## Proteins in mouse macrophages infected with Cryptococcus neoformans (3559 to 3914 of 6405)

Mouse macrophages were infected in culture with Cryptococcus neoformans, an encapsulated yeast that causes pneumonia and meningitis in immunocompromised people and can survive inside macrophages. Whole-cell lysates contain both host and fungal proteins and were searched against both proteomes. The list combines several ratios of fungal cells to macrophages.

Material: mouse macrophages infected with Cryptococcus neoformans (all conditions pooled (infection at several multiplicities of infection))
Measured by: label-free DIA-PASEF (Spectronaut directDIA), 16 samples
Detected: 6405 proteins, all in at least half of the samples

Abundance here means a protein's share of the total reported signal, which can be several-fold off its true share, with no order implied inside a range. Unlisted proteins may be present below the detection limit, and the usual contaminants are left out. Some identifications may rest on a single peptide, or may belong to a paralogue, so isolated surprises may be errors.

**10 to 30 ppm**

| gene | protein | organism |
| --- | --- | --- |
| Abitram | Protein Abitram | Mus musculus |
| Abraxas2 | BRISC complex subunit Abraxas 2 | Mus musculus |
| Acad11 | Acyl-CoA dehydrogenase family member 11 | Mus musculus |
| Acox1 | Peroxisomal acyl-coenzyme A oxidase 1 | Mus musculus |
| Actr10 | Actin-related protein 10 | Mus musculus |
| Adam15 | Disintegrin and metalloproteinase domain-containing protein 15 | Mus musculus |
| Agfg1 | Arf-GAP domain and FG repeat-containing protein 1 | Mus musculus |
| Ahcyl1 | S-adenosylhomocysteine hydrolase-like protein 1 | Mus musculus |
| Aim2 | Interferon-inducible protein AIM2 | Mus musculus |
| Ak4 | Adenylate kinase 4, mitochondrial | Mus musculus |
| Akr1e2 | 1,5-anhydro-D-fructose reductase | Mus musculus |
| Alkbh6 | Probable RNA/DNA demethylase ALKBH6 | Mus musculus |
| App | Amyloid-beta precursor protein | Mus musculus |
| Arf5 | ADP-ribosylation factor 5 | Mus musculus |
| Arhgap12 | Rho GTPase-activating protein 12 | Mus musculus |
| Arhgap15 | Rho GTPase-activating protein 15 | Mus musculus |
| Arhgap25 | Rho GTPase-activating protein 25 | Mus musculus |
| Arpc1a | Actin-related protein 2/3 complex subunit 1A | Mus musculus |
| Ash2l | Set1/Ash2 histone methyltransferase complex subunit ASH2 | Mus musculus |
| Atp7a | Copper-transporting ATPase 1 | Mus musculus |
| Bcas2 | Pre-mRNA-splicing factor SPF27 | Mus musculus |
| Bcas3 | BCAS3 microtubule associated cell migration factor | Mus musculus |
| Braf | Serine/threonine-protein kinase B-raf | Mus musculus |
| Camkk2 | Calcium/calmodulin-dependent protein kinase kinase 2 | Mus musculus |
| Ccdc12 | Coiled-coil domain-containing protein 12 | Mus musculus |
| Ccdc137 | Coiled-coil domain-containing protein 137 | Mus musculus |
| Ccdc59 | Thyroid transcription factor 1-associated protein 26 | Mus musculus |
| Ccdc90b | Coiled-coil domain-containing protein 90B, mitochondrial | Mus musculus |
| Cd109 | CD109 antigen | Mus musculus |
| Cd28 | T-cell-specific surface glycoprotein CD28 | Mus musculus |
| Cd86 | T-lymphocyte activation antigen CD86 | Mus musculus |
| Cdc42bpb | Serine/threonine-protein kinase MRCK beta | Mus musculus |
| Cdk5rap3 | CDK5 regulatory subunit-associated protein 3 | Mus musculus |
| Cdkn2aip | CDKN2A-interacting protein | Mus musculus |
| Cert1 | Ceramide transfer protein | Mus musculus |
| Chaf1a | Chromatin assembly factor 1 subunit A | Mus musculus |
| Chek2 | Serine/threonine-protein kinase Chk2 | Mus musculus |
| Cisd2 | CDGSH iron-sulfur domain-containing protein 2 | Mus musculus |
| Cmtr1 | Cap-specific mRNA (nucleoside-2'-O-)-methyltransferase 1 | Mus musculus |
| CNA01100 | Glycerol-3-phosphate dehydrogenase [NAD(+)] | Cryptococcus neoformans |
| CNA02830 | Heat shock protein, putative | Cryptococcus neoformans |
| CNA04520 | Cytochrome c oxidase assembly factor 3 | Cryptococcus neoformans |
| CNA05470 | Vacuolar protein sorting-associated protein 1 | Cryptococcus neoformans |
| CNA05680 | Profilin | Cryptococcus neoformans |
| CNA07850 | EF-hand domain-containing protein | Cryptococcus neoformans |
| CNB01760 | Expressed protein | Cryptococcus neoformans |
| CNB01910 | Large ribosomal subunit protein uL11m | Cryptococcus neoformans |
| CNB02190 | 26s proteasome non-atpase regulatory subunit 8 | Cryptococcus neoformans |
| CNB02420 | Structural constituent of ribosome, putative | Cryptococcus neoformans |
| CNB02670 | DNA binding protein Ncp1, putative | Cryptococcus neoformans |
| CNB03930 | 26S proteasome regulatory subunit 6B homolog | Cryptococcus neoformans |
| CNC00920 | Glutamate dehydrogenase | Cryptococcus neoformans |
| CNC01200 | Thioredoxin domain-containing protein | Cryptococcus neoformans |
| CNC02150 | Translation initiation factor, putative | Cryptococcus neoformans |
| CNC05720 | Expressed protein | Cryptococcus neoformans |
| CNC07160 | nitric oxide dioxygenase | Cryptococcus neoformans |
| CND02900 | glutamine--fructose-6-phosphate transaminase (isomerizing) | Cryptococcus neoformans |
| CND03770 | HMG box domain-containing protein | Cryptococcus neoformans |
| CND04110 | Nucleic acid-binding protein | Cryptococcus neoformans |
| CND04480 | Structural constituent of ribosome, putative | Cryptococcus neoformans |
| CND04560 | Expressed protein | Cryptococcus neoformans |
| CNE00750 | ATP synthase subunit gamma | Cryptococcus neoformans |
| CNE02310 | Cytochrome b-c1 complex subunit Rieske, mitochondrial | Cryptococcus neoformans |
| CNE02440 | La ribonucleoprotein, putative | Cryptococcus neoformans |
| CNE03020 | 26S proteasome regulatory subunit 4 homolog | Cryptococcus neoformans |
| CNF00400 | Uridylate kinase | Cryptococcus neoformans |
| CNF01650 | 40s ribosomal protein s10, putative | Cryptococcus neoformans |
| CNF04540 | Eukaryotic translation initiation factor 3 subunit F | Cryptococcus neoformans |
| CNG00490 | Uncharacterized protein | Cryptococcus neoformans |
| CNH01240 | cytochrome-b5 reductase | Cryptococcus neoformans |
| CNJ02060 | Isocitrate dehydrogenase [NAD] subunit 1, mitochondrial | Cryptococcus neoformans |
| CNK00070 | Phosphoketolase, putative | Cryptococcus neoformans |
| CNL05600 | Pyruvate dehydrogenase E1 component subunit beta | Cryptococcus neoformans |
| CNM00950 | Aspartate aminotransferase | Cryptococcus neoformans |
| CNN01260 | Plasma membrane ATPase | Cryptococcus neoformans |
| Cnnm3 | Metal transporter CNNM3 | Mus musculus |
| Coa5 | Cytochrome c oxidase assembly factor 5 | Mus musculus |
| COF1 | Cofilin | Cryptococcus neoformans |
| Cog1 | Conserved oligomeric Golgi complex subunit 1 | Mus musculus |
| Cog2 | Conserved oligomeric Golgi complex subunit 2 | Mus musculus |
| Commd9 | COMM domain-containing protein 9 | Mus musculus |
| Coq8b | Atypical kinase COQ8B, mitochondrial | Mus musculus |
| Cox17 | Cytochrome c oxidase copper chaperone | Mus musculus |
| Cox7a2l | Cytochrome c oxidase subunit 7A2-like, mitochondrial | Mus musculus |
| Cuedc2 | CUE domain-containing protein 2 | Mus musculus |
| Cyp4v2 | Cytochrome P450 4V2 | Mus musculus |
| DBP2 | ATP-dependent RNA helicase DBP2-A | Cryptococcus neoformans |
| Dbt | Lipoamide acyltransferase component of branched-chain alpha-keto acid dehydrogenase complex, mitochondrial | Mus musculus |
| Dctn6 | Dynactin subunit 6 | Mus musculus |
| Ddx28 | Probable ATP-dependent RNA helicase DDX28 | Mus musculus |
| Dhps | Deoxyhypusine synthase | Mus musculus |
| Dido1 | Death-inducer obliterator 1 | Mus musculus |
| Dlg1 | Disks large homolog 1 | Mus musculus |
| Dlgap5 | Disks large-associated protein 5 | Mus musculus |
| Dnajb12 | DnaJ homolog subfamily B member 12 | Mus musculus |
| Dnajc15 | DnaJ homolog subfamily C member 15 | Mus musculus |
| Dok3 | Docking protein 3 | Mus musculus |
| Dph2 | 2-(3-amino-3-carboxypropyl)histidine synthase subunit 2 | Mus musculus |
| Dpm3 | Dolichol-phosphate mannosyltransferase subunit 3 | Mus musculus |
| Dtx3l | E3 ubiquitin-protein ligase DTX3L | Mus musculus |
| Dusp22 | Dual specificity protein phosphatase 22 | Mus musculus |
| Ect2 | Protein ECT2 | Mus musculus |
| Eef2kmt | Protein-lysine N-methyltransferase EEF2KMT | Mus musculus |
| Ehmt1 | Histone-lysine N-methyltransferase EHMT1 | Mus musculus |
| Ehmt2 | Histone-lysine N-methyltransferase EHMT2 | Mus musculus |
| Eif1ad | Probable RNA-binding protein EIF1AD | Mus musculus |
| Eif4ebp1 | Eukaryotic translation initiation factor 4E-binding protein 1 | Mus musculus |
| Elf1 | ETS-related transcription factor Elf-1 | Mus musculus |
| Eloa | Elongin-A | Mus musculus |
| Elp5 | Elongator complex protein 5 | Mus musculus |
| Eml3 | Echinoderm microtubule-associated protein-like 3 | Mus musculus |
| Entpd6 | Ectonucleoside triphosphate diphosphohydrolase 6 | Mus musculus |
| Esyt2 | Extended synaptotagmin-2 | Mus musculus |
| Fam107b | Protein FAM107B | Mus musculus |
| Fam117b | Protein FAM117B | Mus musculus |
| Fam3c | Protein FAM3C | Mus musculus |
| Fcf1 | rRNA-processing protein FCF1 homolog | Mus musculus |
| Fgd4 | FYVE, RhoGEF and PH domain-containing protein 4 | Mus musculus |
| Fiz1 | Flt3-interacting zinc finger protein 1 | Mus musculus |
| Flot1 | Flotillin-1 | Mus musculus |
| Fntb | Protein farnesyltransferase subunit beta | Mus musculus |
| Fpgs | Folylpolyglutamate synthase, mitochondrial | Mus musculus |
| Fsaf1 | 40S small subunit processome assembly factor 1 | Mus musculus |
| Fuca1 | Tissue alpha-L-fucosidase | Mus musculus |
| Fuca2 | Plasma alpha-L-fucosidase | Mus musculus |
| Gabarap | Gamma-aminobutyric acid receptor-associated protein | Mus musculus |
| Galnt1 | Polypeptide N-acetylgalactosaminyltransferase 1 | Mus musculus |
| Gatd1 | Glutamine amidotransferase-like class 1 domain-containing protein 1 | Mus musculus |
| Gfpt1 | Glutamine--fructose-6-phosphate aminotransferase [isomerizing] 1 | Mus musculus |
| Gnptg | N-acetylglucosamine-1-phosphotransferase subunit gamma | Mus musculus |
| Golga5 | Golgin subfamily A member 5 | Mus musculus |
| Golga7 | Golgin subfamily A member 7 | Mus musculus |
| Golph3 | Golgi phosphoprotein 3 | Mus musculus |
| Gpatch11 | G patch domain-containing protein 11 | Mus musculus |
| Grpel2 | GrpE protein homolog 2, mitochondrial | Mus musculus |
| Gsk3a | Glycogen synthase kinase-3 alpha | Mus musculus |
| Gstp1 | Glutathione S-transferase P 1 | Mus musculus |
| Gstz1 | Maleylacetoacetate isomerase | Mus musculus |
| Gtf2e1 | General transcription factor IIE subunit 1 | Mus musculus |
| Gtf3c2 | General transcription factor 3C polypeptide 2 | Mus musculus |
| Hbs1l | HBS1-like protein | Mus musculus |
| Hdac4 | Histone deacetylase 4 | Mus musculus |
| Hddc3 | Guanosine-3',5'-bis(diphosphate) 3'-pyrophosphohydrolase MESH1 | Mus musculus |
| Hebp1 | Heme-binding protein 1 | Mus musculus |
| Hibadh | 3-hydroxyisobutyrate dehydrogenase, mitochondrial | Mus musculus |
| Hibch | 3-hydroxyisobutyryl-CoA hydrolase, mitochondrial | Mus musculus |
| Hs1bp3 | HCLS1-binding protein 3 | Mus musculus |
| Iba57 | Iron-sulfur cluster assembly factor IBA57, mitochondrial | Mus musculus |
| Inpp1 | Inositol polyphosphate 1-phosphatase | Mus musculus |
| Ints10 | Integrator complex subunit 10 | Mus musculus |
| IntS13 | Integrator complex subunit 13 | Mus musculus |
| Ints5 | Integrator complex subunit 5 | Mus musculus |
| Ipo11 | Importin-11 | Mus musculus |
| Irf2bp1 | Interferon regulatory factor 2-binding protein 1 | Mus musculus |
| Isy1 | Pre-mRNA-splicing factor ISY1 homolog | Mus musculus |
| Itga5 | Integrin alpha-5 | Mus musculus |
| Itprid2 | Protein ITPRID2 | Mus musculus |
| Itsn1 | Intersectin-1 | Mus musculus |
| Jmjd6 | Bifunctional arginine demethylase and lysyl-hydroxylase JMJD6 | Mus musculus |
| Junb | Transcription factor JunB | Mus musculus |
| Kat7 | Histone acetyltransferase KAT7 | Mus musculus |
| Kdm3b | Lysine-specific demethylase 3B | Mus musculus |
| Kiaa2013 | Uncharacterized protein KIAA2013 | Mus musculus |
| Kif16b | Kinesin-like protein KIF16B | Mus musculus |
| Kif22 | Kinesin-like protein KIF22 | Mus musculus |
| Klc2 | Kinesin light chain 2 | Mus musculus |
| Klf13 | Krueppel-like factor 13 | Mus musculus |
| Lage3 | EKC/KEOPS complex subunit Lage3 | Mus musculus |
| Lat2 | Linker for activation of T-cells family member 2 | Mus musculus |
| Ldlr | Low-density lipoprotein receptor | Mus musculus |
| Lemd3 | Inner nuclear membrane protein Man1 | Mus musculus |
| Leng8 | Leukocyte receptor cluster member 8 homolog | Mus musculus |
| Lima1 | LIM domain and actin-binding protein 1 | Mus musculus |
| Limd1 | LIM domain-containing protein 1 | Mus musculus |
| Lmf1 | Lipase maturation factor 1 | Mus musculus |
| Lpcat3 | Lysophospholipid acyltransferase 5 | Mus musculus |
| Lrrfip2 | Leucine-rich repeat flightless-interacting protein 2 | Mus musculus |
| Luc7l3 | Luc7-like protein 3 | Mus musculus |
| Lxn | Latexin | Mus musculus |
| Magt1 | Dolichyl-diphosphooligosaccharide--protein glycosyltransferase subunit MAGT1 | Mus musculus |
| Man1a2 | Mannosyl-oligosaccharide 1,2-alpha-mannosidase IB | Mus musculus |
| Map2k2 | Dual specificity mitogen-activated protein kinase kinase 2 | Mus musculus |
| Map2k7 | Dual specificity mitogen-activated protein kinase kinase 7 | Mus musculus |
| Map4k4 | Mitogen-activated protein kinase kinase kinase kinase 4 | Mus musculus |
| Mapre2 | Microtubule-associated protein RP/EB family member 2 | Mus musculus |
| Marchf5 | E3 ubiquitin-protein ligase MARCHF5 | Mus musculus |
| Mbtd1 | MBT domain-containing protein 1 | Mus musculus |
| Mcfd2 | Multiple coagulation factor deficiency protein 2 homolog | Mus musculus |
| Mecr | Enoyl-[acyl-carrier-protein] reductase, mitochondrial | Mus musculus |
| Med20 | Mediator of RNA polymerase II transcription subunit 20 | Mus musculus |
| Med25 | Mediator of RNA polymerase II transcription subunit 25 | Mus musculus |
| Med27 | Mediator of RNA polymerase II transcription subunit 27 | Mus musculus |
| Mepce | 7SK snRNA methylphosphate capping enzyme | Mus musculus |
| Mfap2 | Microfibrillar-associated protein 2 | Mus musculus |
| Mlkl | Mixed lineage kinase domain-like protein | Mus musculus |
| Morf4l2 | Mortality factor 4-like protein 2 | Mus musculus |
| Mrpl32 | Large ribosomal subunit protein bL32m | Mus musculus |
| Mrpl33 | Large ribosomal subunit protein bL33m | Mus musculus |
| Mtmr1 | Phosphatidylinositol-3-phosphate phosphatase MTMR1 | Mus musculus |
| Mtmr6 | Phosphatidylinositol-3,5-bisphosphate 3-phosphatase MTMR6 | Mus musculus |
| Mtpap | Poly(A) RNA polymerase, mitochondrial | Mus musculus |
| Nacc1 | Nucleus accumbens-associated protein 1 | Mus musculus |
| Naf1 | H/ACA ribonucleoprotein complex non-core subunit NAF1 | Mus musculus |
| Ncoa3 | Nuclear receptor coactivator 3 | Mus musculus |
| Ndufaf2 | NADH dehydrogenase [ubiquinone] 1 alpha subcomplex assembly factor 2 | Mus musculus |
| Ndufaf4 | NADH dehydrogenase [ubiquinone] 1 alpha subcomplex assembly factor 4 | Mus musculus |
| Ndufb10 | NADH dehydrogenase [ubiquinone] 1 beta subcomplex subunit 10 | Mus musculus |
| Nedd8 | Ubiquitin-like protein NEDD8 | Mus musculus |
| Nfatc2ip | NFATC2-interacting protein | Mus musculus |
| Nfkb2 | Nuclear factor NF-kappa-B p100 subunit | Mus musculus |
| Nfu1 | NFU1 iron-sulfur cluster scaffold homolog, mitochondrial | Mus musculus |
| Nfyb | Nuclear transcription factor Y subunit beta | Mus musculus |
| Nmnat3 | Nicotinamide/nicotinic acid mononucleotide adenylyltransferase 3 | Mus musculus |
| Nmt2 | Glycylpeptide N-tetradecanoyltransferase 2 | Mus musculus |
| Nrf1 | Nuclear respiratory factor 1 | Mus musculus |
| Nsmce2 | E3 SUMO-protein ligase NSE2 | Mus musculus |
| Nt5c3a | Cytosolic 5'-nucleotidase 3A | Mus musculus |
| Nudt16l1 | Tudor-interacting repair regulator protein | Mus musculus |
| Nusap1 | Nucleolar and spindle-associated protein 1 | Mus musculus |
| Oasl1 | 2'-5'-oligoadenylate synthase-like protein 1 | Mus musculus |
| Ogfod1 | Prolyl 3-hydroxylase OGFOD1 | Mus musculus |
| Opa3 | Optic atrophy 3 protein homolog | Mus musculus |
| Orc4 | Origin recognition complex subunit 4 | Mus musculus |
| Orc5 | Origin recognition complex subunit 5 | Mus musculus |
| Os9 | Protein OS-9 | Mus musculus |
| Osbp2 | Oxysterol-binding protein 2 | Mus musculus |
| Osbpl3 | Oxysterol-binding protein-related protein 3 | Mus musculus |
| Oxnad1 | Oxidoreductase NAD-binding domain-containing protein 1 | Mus musculus |
| Oxsr1 | Serine/threonine-protein kinase OSR1 | Mus musculus |
| Parg | Poly(ADP-ribose) glycohydrolase | Mus musculus |
| Pbx3 | Pre-B-cell leukemia transcription factor 3 | Mus musculus |
| Pcyox1 | Prenylcysteine oxidase 1 | Mus musculus |
| Pex5 | Peroxisomal targeting signal 1 receptor | Mus musculus |
| Pgm3 | Phosphoacetylglucosamine mutase | Mus musculus |
| Picalm | Phosphatidylinositol-binding clathrin assembly protein | Mus musculus |
| Pigk | GPI-anchor transamidase | Mus musculus |
| Pigt | GPI-anchor transamidase component PIGT | Mus musculus |
| Pik3r1 | Phosphatidylinositol 3-kinase regulatory subunit alpha | Mus musculus |
| Pofut1 | GDP-fucose protein O-fucosyltransferase 1 | Mus musculus |
| Poglut2 | Protein O-glucosyltransferase 2 | Mus musculus |
| Polr3b | DNA-directed RNA polymerase III subunit RPC2 | Mus musculus |
| Pomp | Proteasome maturation protein | Mus musculus |
| Pon3 | Serum paraoxonase/lactonase 3 | Mus musculus |
| Ppcs | Phosphopantothenate--cysteine ligase | Mus musculus |
| Ppfibp1 | Liprin-beta-1 | Mus musculus |
| Ppic | Peptidyl-prolyl cis-trans isomerase C | Mus musculus |
| Ppil2 | RING-type E3 ubiquitin-protein ligase PPIL2 | Mus musculus |
| Ppp1r9b | Neurabin-2 | Mus musculus |
| Ppp6c | Serine/threonine-protein phosphatase 6 catalytic subunit | Mus musculus |
| Ppt2 | Lysosomal thioesterase PPT2 | Mus musculus |
| Prkra | Interferon-inducible double-stranded RNA-dependent protein kinase activator A | Mus musculus |
| Ptges2 | Prostaglandin E synthase 2 | Mus musculus |
| Ptgr2 | Prostaglandin reductase 2 | Mus musculus |
| Ptk2b | Protein-tyrosine kinase 2-beta | Mus musculus |
| Ptp4a2 | Protein tyrosine phosphatase type IVA 2 | Mus musculus |
| Q3TQI7 | Splicing factor C9orf78 homolog | Mus musculus |
| Rab29 | Ras-related protein Rab-7L1 | Mus musculus |
| Rab34 | Ras-related protein Rab-34 | Mus musculus |
| Rab3il1 | Guanine nucleotide exchange factor for Rab-3A | Mus musculus |
| Rab4b | Ras-related protein Rab-4B | Mus musculus |
| Rabepk | Rab9 effector protein with kelch motifs | Mus musculus |
| Rabl6 | Rab-like protein 6 | Mus musculus |
| Rad23a | UV excision repair protein RAD23 homolog A | Mus musculus |
| Rad51ap1 | RAD51-associated protein 1 | Mus musculus |
| Ranbp9 | Ran-binding protein 9 | Mus musculus |
| Rasa3 | Ras GTPase-activating protein 3 | Mus musculus |
| Rbbp6 | E3 ubiquitin-protein ligase RBBP6 | Mus musculus |
| Rbm42 | RNA-binding protein 42 | Mus musculus |
| Rex1bd | Required for excision 1-B domain-containing protein | Mus musculus |
| Rhot2 | Mitochondrial Rho GTPase 2 | Mus musculus |
| Ric8a | Chaperone Ric-8A | Mus musculus |
| Rin2 | Ras and Rab interactor 2 | Mus musculus |
| Rmdn1 | Regulator of microtubule dynamics protein 1 | Mus musculus |
| Rnf41 | E3 ubiquitin-protein ligase NRDP1 | Mus musculus |
| RO60 | RNA-binding protein Ro60 | Mus musculus |
| RPS1 | Small ribosomal subunit protein eS1 | Cryptococcus neoformans |
| Rrp7a | Ribosomal RNA-processing protein 7 homolog A | Mus musculus |
| Rrp8 | Ribosomal RNA-processing protein 8 | Mus musculus |
| Rsrc1 | Serine/Arginine-related protein 53 | Mus musculus |
| Scaf8 | SR-related and CTD-associated factor 8 | Mus musculus |
| Scpep1 | Retinoid-inducible serine carboxypeptidase | Mus musculus |
| Scyl3 | Protein-associating with the carboxyl-terminal domain of ezrin | Mus musculus |
| Sec61g | Protein transport protein Sec61 subunit gamma | Mus musculus |
| Sec63 | Translocation protein SEC63 homolog | Mus musculus |
| Sf3b6 | Splicing factor 3B subunit 6 | Mus musculus |
| Sh3kbp1 | SH3 domain-containing kinase-binding protein 1 | Mus musculus |
| Shc1 | SHC-transforming protein 1 | Mus musculus |
| Slc15a4 | Solute carrier family 15 member 4 | Mus musculus |
| Slc39a6 | Zinc transporter ZIP6 | Mus musculus |
| Slc6a6 | Sodium- and chloride-dependent taurine transporter | Mus musculus |
| Spats2 | Spermatogenesis-associated serine-rich protein 2 | Mus musculus |
| Spi1 | Transcription factor PU.1 | Mus musculus |
| Spryd7 | SPRY domain-containing protein 7 | Mus musculus |
| Sqstm1 | Sequestosome-1 | Mus musculus |
| Srfbp1 | Serum response factor-binding protein 1 | Mus musculus |
| Srsf2 | Serine/arginine-rich splicing factor 2 | Mus musculus |
| Steep1 | STING ER exit protein | Mus musculus |
| Stk10 | Serine/threonine-protein kinase 10 | Mus musculus |
| Stn1 | CST complex subunit STN1 | Mus musculus |
| Stx17 | Syntaxin-17 | Mus musculus |
| Stx5 | Syntaxin-5 | Mus musculus |
| Stxbp2 | Syntaxin-binding protein 2 | Mus musculus |
| Syf2 | Pre-mRNA-splicing factor SYF2 | Mus musculus |
| Synrg | Synergin gamma | Mus musculus |
| Taco1 | Translational activator of cytochrome c oxidase 1 | Mus musculus |
| Tap2 | Antigen peptide transporter 2 | Mus musculus |
| Tapbp | Tapasin | Mus musculus |
| Tbc1d1 | TBC1 domain family member 1 | Mus musculus |
| Tbc1d17 | TBC1 domain family member 17 | Mus musculus |
| Tent4b | Terminal nucleotidyltransferase 4B | Mus musculus |
| Tfb2m | Dimethyladenosine transferase 2, mitochondrial | Mus musculus |
| Tfdp1 | Transcription factor Dp-1 | Mus musculus |
| Thada | tRNA (32-2'-O)-methyltransferase regulator THADA | Mus musculus |
| Thbd | Thrombomodulin | Mus musculus |
| Thg1l | Probable tRNA(His) guanylyltransferase | Mus musculus |
| Thoc3 | THO complex subunit 3 | Mus musculus |
| Timm21 | Mitochondrial import inner membrane translocase subunit Tim21 | Mus musculus |
| Tkfc | Triokinase/FMN cyclase | Mus musculus |
| Tlr7 | Toll-like receptor 7 | Mus musculus |
| Tmem263 | Transmembrane protein 263 | Mus musculus |
| Toe1 | Target of EGR1 protein 1 | Mus musculus |
| Topbp1 | DNA topoisomerase 2-binding protein 1 | Mus musculus |
| Tor1aip2 | Torsin-1A-interacting protein 2 | Mus musculus |
| Tpp1 | Tripeptidyl-peptidase 1 | Mus musculus |
| Tra2b | Transformer-2 protein homolog beta | Mus musculus |
| Traf6 | TNF receptor-associated factor 6 | Mus musculus |
| Trappc11 | Trafficking protein particle complex subunit 11 | Mus musculus |
| Trappc13 | Trafficking protein particle complex subunit 13 | Mus musculus |
| Triap1 | TP53-regulated inhibitor of apoptosis 1 | Mus musculus |
| Trim14 | Tripartite motif-containing protein 14 | Mus musculus |
| Trim56 | E3 ubiquitin-protein ligase TRIM56 | Mus musculus |
| Trmt1l | tRNA (guanine(27)-N(2))-dimethyltransferase | Mus musculus |
| Tsen2 | tRNA-splicing endonuclease subunit Sen2 | Mus musculus |
| Ttl | Tubulin--tyrosine ligase | Mus musculus |
| Txnl4a | Thioredoxin-like protein 4A | Mus musculus |
| Txnrd2 | Thioredoxin reductase 2, mitochondrial | Mus musculus |
| Ube2b | Ubiquitin-conjugating enzyme E2 B | Mus musculus |
| Ube2f | NEDD8-conjugating enzyme UBE2F | Mus musculus |
| Ube2h | Ubiquitin-conjugating enzyme E2 H | Mus musculus |
| Ube2s | Ubiquitin-conjugating enzyme E2 S | Mus musculus |
| Ube2z | Ubiquitin-conjugating enzyme E2 Z | Mus musculus |
| Ubqln2 | Ubiquilin-2 | Mus musculus |
| Ubxn7 | UBX domain-containing protein 7 | Mus musculus |
| Usp24 | Ubiquitin carboxyl-terminal hydrolase 24 | Mus musculus |
| Vps52 | Vacuolar protein sorting-associated protein 52 homolog | Mus musculus |
| Washc4 | WASH complex subunit 4 | Mus musculus |
| Wdr76 | WD repeat-containing protein 76 | Mus musculus |
| Wrnip1 | ATPase WRNIP1 | Mus musculus |
| Wtap | Pre-mRNA-splicing regulator WTAP | Mus musculus |
| Xdh | Xanthine dehydrogenase/oxidase | Mus musculus |
| Xpo7 | Exportin-7 | Mus musculus |
| Xylb | Xylulose kinase | Mus musculus |
| Zc3hc1 | Zinc finger C3HC-type protein 1 | Mus musculus |
| Zfyve19 | Abscission/NoCut checkpoint regulator | Mus musculus |
| Znf326 | DBIRD complex subunit ZNF326 | Mus musculus |
| Zwilch | Protein zwilch homolog | Mus musculus |